# ELMO domain containing 2 (ELMOD2), Sus scrofa

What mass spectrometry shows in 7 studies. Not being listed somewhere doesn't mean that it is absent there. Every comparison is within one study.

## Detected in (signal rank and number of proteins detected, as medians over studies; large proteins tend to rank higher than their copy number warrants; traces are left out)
* stomach fundus — no. 1100 of 2400 (1 study)
* granulosa cells — no. 1500 of 3700 (2 studies, 900 to 2100)
* cecum — no. 2100 of 3500 (1 study)
* pancreatic ductal organoids — no. 4000 of 8300 (1 study)
* pancreas — no. 3700 of 6900 (1 study)
* anterior pituitary cells — no. 4200 of 6400 (1 study)
* pituitary gland — no. 4400 of 6400 (1 study)